Gm2663 (Predicted gene 2663) in Mus musculus

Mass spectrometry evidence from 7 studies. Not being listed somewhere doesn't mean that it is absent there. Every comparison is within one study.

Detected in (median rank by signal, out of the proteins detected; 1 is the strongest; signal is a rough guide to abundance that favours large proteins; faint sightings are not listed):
lens fiber cells [no. 850 of 2300 (1 study)]
skeletal muscle endothelial cells [no. 550 of 810 (1 study)]
heart left ventricle [no. 2200 of 5100 (1 study)]
lineage-negative bone marrow cells [no. 2300 of 4000 (1 study)]
pancreas [no. 2800 of 4400 (2 studies, 650 to 4900)]
thymus [no. 5300 of 8000 (1 study)]